APEX proximity labeling around ABCC4 in human HEK293 cells

ABCC4 (MRP4) is a membrane transporter that exports cAMP and binds PDZ-domain scaffold proteins through its C-terminal motif. An APEX peroxidase fused to ABCC4 was expressed in ABCC4-knockout HEK293 cells. After vehicle (DMSO) treatment, APEX biotinylated proteins within roughly 20 nanometres, which were then captured on streptavidin. Knockout cells without the APEX construct served as the background control.

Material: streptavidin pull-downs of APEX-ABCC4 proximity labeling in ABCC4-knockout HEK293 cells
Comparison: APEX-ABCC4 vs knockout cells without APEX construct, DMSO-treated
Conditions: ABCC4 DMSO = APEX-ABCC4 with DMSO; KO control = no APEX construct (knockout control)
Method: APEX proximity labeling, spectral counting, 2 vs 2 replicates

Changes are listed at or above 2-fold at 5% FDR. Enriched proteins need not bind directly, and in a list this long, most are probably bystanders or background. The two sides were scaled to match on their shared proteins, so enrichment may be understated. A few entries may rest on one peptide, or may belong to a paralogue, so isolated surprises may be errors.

Of 1199 proteins tested, 112 were enriched.

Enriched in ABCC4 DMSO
Cytoplasmic dynein 1 heavy chain 1 (DYNC1H1) | 20-fold, 2/2 agree
Filamin-C (FLNC) | 17-fold, 2/2 agree

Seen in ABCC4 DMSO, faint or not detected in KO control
Filamin-B (FLNB) | 2/2 replicates
Insulin receptor substrate 4 (IRS4) | 2/2 replicates
Spectrin alpha chain, non-erythrocytic 1 (SPTAN1) | 2/2 replicates
Afadin (AFDN) | 2/2 replicates
Eukaryotic translation initiation factor 4 gamma 1 (EIF4G1) | 2/2 replicates
Ras GTPase-activating-like protein IQGAP1 (IQGAP1) | 2/2 replicates
Spectrin beta chain, non-erythrocytic 1 (SPTBN1) | 2/2 replicates
Src substrate cortactin (CTTN) | 2/2 replicates
Angiomotin (AMOT) | 2/2 replicates
ATP-binding cassette sub-family C member 4 (ABCC4) | 2/2 replicates
Protein scribble homolog (SCRIB) | 2/2 replicates
Ezrin (EZR) | 2/2 replicates
Talin-1 (TLN1) | 2/2 replicates
Band 4.1-like protein 2 (EPB41L2) | 2/2 replicates
Catenin delta-1 (CTNND1) | 2/2 replicates
Ubiquitin carboxyl-terminal hydrolase 9X (USP9X) | 2/2 replicates
Stalled ribosome sensor GCN1 (GCN1) | 2/2 replicates
Polyadenylate-binding protein 1 (PABPC1) | 2/2 replicates
Alpha-actinin-4 (ACTN4) | 2/2 replicates
Cytoskeleton-associated protein 5 (CKAP5) | 2/2 replicates
Catenin beta-1 (CTNNB1) | 2/2 replicates
Unconventional myosin-VI (MYO6) | 2/2 replicates
Band 4.1-like protein 3 (EPB41L3) | 2/2 replicates
Cytoplasmic FMR1-interacting protein 2 (CYFIP2) | 2/2 replicates
Nck-associated protein 1 (NCKAP1) | 2/2 replicates
Fructose-bisphosphate aldolase A (ALDOA) | 2/2 replicates
Microtubule-associated protein 4 (MAP4) | 2/2 replicates
Cytoplasmic FMR1-interacting protein 1 (CYFIP1) | 2/2 replicates
Radixin (RDX) | 2/2 replicates
Annexin A6 (ANXA6) | 2/2 replicates
Protein phosphatase 1 regulatory subunit 12A (PPP1R12A) | 2/2 replicates
E3 ubiquitin-protein ligase HUWE1 (HUWE1) | 2/2 replicates
Tubulin alpha-1A chain (TUBA1A) | 2/2 replicates
Protein PRRC2C (PRRC2C) | 2/2 replicates
AP-2 complex subunit beta (AP2B1) | 2/2 replicates
Tight junction protein 2 (TJP2) | 2/2 replicates
Polyadenylate-binding protein 4 (PABPC4) | 2/2 replicates
Alpha-actinin-1 (ACTN1) | 2/2 replicates
Alpha-adducin (ADD1) | 2/2 replicates
Glutamine--tRNA ligase (QARS1) | 2/2 replicates
Microtubule-associated protein 1B (MAP1B) | 2/2 replicates
Moesin (MSN) | 2/2 replicates
Inosine-5'-monophosphate dehydrogenase 2 (IMPDH2) | 2/2 replicates
Solute carrier family 12 member 2 (SLC12A2) | 2/2 replicates
Large ribosomal subunit protein uL18 (RPL5) | 2/2 replicates
Desmoglein-2 (DSG2) | 2/2 replicates
Catenin alpha-1 (CTNNA1) | 2/2 replicates
Dynactin subunit 1 (DCTN1) | 2/2 replicates
A-kinase anchor protein 12 (AKAP12) | 2/2 replicates
Zinc finger CCCH-type antiviral protein 1 (ZC3HAV1) | 2/2 replicates
C-Jun-amino-terminal kinase-interacting protein 4 (SPAG9) | 2/2 replicates
Protein 4.1 (EPB41) | 2/2 replicates
Ankyrin-3 (ANK3) | 2/2 replicates
Protein arginine N-methyltransferase 5 (PRMT5) | 2/2 replicates
Programmed cell death 6-interacting protein (PDCD6IP) | 2/2 replicates
Tubulin alpha chain-like 3 (TUBAL3) | 2/2 replicates
Eukaryotic translation initiation factor 4 gamma 3 (EIF4G3) | 2/2 replicates
Bifunctional phosphoribosylaminoimidazole carboxylase/phosphoribosylaminoimidazole succinocarboxamide synthetase (PAICS) | 2/2 replicates
Guanine nucleotide-binding protein G(i) subunit alpha-3 (GNAI3) | 2/2 replicates
ATP-dependent 6-phosphofructokinase, liver type (PFKL) | 2/2 replicates
Ubiquitin carboxyl-terminal hydrolase 10 (USP10) | 2/2 replicates
Tyrosine-protein kinase Yes (YES1) | 2/2 replicates
Dedicator of cytokinesis protein 7 (DOCK7) | 2/2 replicates
Fascin (FSCN1) | 2/2 replicates
Tight junction protein 1 (TJP1) | 2/2 replicates
LIM domain and actin-binding protein 1 (LIMA1) | 2/2 replicates
Cold shock domain-containing protein E1 (CSDE1) | 2/2 replicates
Protein TFG (TFG) | 2/2 replicates
E3 ubiquitin-protein ligase UBR4 (UBR4) | 2/2 replicates
Large ribosomal subunit protein eL38 (RPL38) | 2/2 replicates
Eukaryotic translation initiation factor 5A-1 (EIF5A) | 2/2 replicates
AP-3 complex subunit beta-1 (AP3B1) | 2/2 replicates
Serine/threonine-protein kinase Nek9 (NEK9) | 2/2 replicates
Glycogen phosphorylase, muscle form (PYGM) | 2/2 replicates
Double-stranded RNA-specific adenosine deaminase (ADAR) | 2/2 replicates
Heat shock protein 105 kDa (HSPH1) | 2/2 replicates
Drebrin (DBN1) | 2/2 replicates
Small ribosomal subunit protein uS10 (RPS20) | 2/2 replicates
Very-long-chain 3-oxoacyl-CoA reductase (HSD17B12) | 2/2 replicates
Septin-9 (SEPTIN9) | 2/2 replicates
Ras-related protein Rab-5C (RAB5C) | 2/2 replicates
Disks large homolog 1 (DLG1) | 2/2 replicates
DNA replication licensing factor MCM4 (MCM4) | 2/2 replicates
Tricarboxylate transport protein, mitochondrial (SLC25A1) | 2/2 replicates
Extended synaptotagmin-1 (ESYT1) | 2/2 replicates
E3 ubiquitin-protein ligase HECTD1 (HECTD1) | 2/2 replicates
Peroxiredoxin-2 (PRDX2) | 2/2 replicates
Enoyl-CoA hydratase, mitochondrial (ECHS1) | 2/2 replicates
Septin-7 (SEPTIN7) | 2/2 replicates
Copine-3 (CPNE3) | 2/2 replicates
General vesicular transport factor p115 (USO1) | 2/2 replicates
ATP-dependent 6-phosphofructokinase, platelet type (PFKP) | 2/2 replicates
Serine/threonine-protein phosphatase 2A 65 kDa regulatory subunit A alpha isoform (PPP2R1A) | 2/2 replicates
Tyrosine-protein kinase Fyn (FYN) | 2/2 replicates
Fatty acid CoA ligase Acsl3 (ACSL3) | 2/2 replicates
Large ribosomal subunit protein eL30 (RPL30) | 2/2 replicates
Glycogen debranching enzyme (AGL) | 2/2 replicates
F-actin-capping protein subunit beta (CAPZB) | 2/2 replicates
Protein flightless-1 homolog (FLII) | 2/2 replicates
Exportin-7 (XPO7) | 2/2 replicates
Calponin-3 (CNN3) | 2/2 replicates
Elongator complex protein 1 (ELP1) | 2/2 replicates
Peroxiredoxin-4 (PRDX4) | 2/2 replicates
Septin-2 (SEPTIN2) | 2/2 replicates
Glycogen phosphorylase, brain form (PYGB) | 2/2 replicates
AP-2 complex subunit alpha-1 (AP2A1) | 2/2 replicates
BTB/POZ domain-containing protein KCTD12 (KCTD12) | 2/2 replicates
Ribonucleoside-diphosphate reductase large subunit (RRM1) | 2/2 replicates
DnaJ homolog subfamily A member 1 (DNAJA1) | 2/2 replicates
Plastin-2 (LCP1) | 2/2 replicates

Many of the enriched proteins belong to the cortical actin cytoskeleton and its membrane scaffolds, including filamins, non-erythrocytic spectrins, ezrin, IQGAP1, cortactin, talin-1, afadin, scribble and angiomotin, several of which carry PDZ domains or link to PDZ proteins. Proximity labeling marks neighbours of an overexpressed construct rather than direct binding partners, so abundant large cytoplasmic proteins such as dynein heavy chain can also be labelled.